Gallus gallus L3MBTL2 – Lethal(3)malignant brain tumor-like protein 2 [A0A3Q2UEH2]

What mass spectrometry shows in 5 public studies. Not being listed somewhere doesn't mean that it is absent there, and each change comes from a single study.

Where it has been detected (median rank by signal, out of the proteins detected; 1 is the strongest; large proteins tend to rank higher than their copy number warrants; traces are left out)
- midbrain [rank 2600 of 5800 (1 study)]
- DT40 cells [rank 2800 of 5100 (2 studies, 2400 to 3100)]
- bursa of Fabricius (Gallus gallus with Reticuloendotheliosis virus) [rank 3100 of 5600 (1 study)]

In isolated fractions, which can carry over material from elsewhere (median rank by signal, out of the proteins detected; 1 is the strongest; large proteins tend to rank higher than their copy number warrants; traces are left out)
- DT40 cells, chromatin [rank 1600 of 5700 (1 study)]

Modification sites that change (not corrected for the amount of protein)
- S85 phosphorylation (A0A3Q3A797): chicken embryos (blastoderm) | diapause (cold storage at 16 °C for about a week) vs fresh | 1.8× lower (n=3)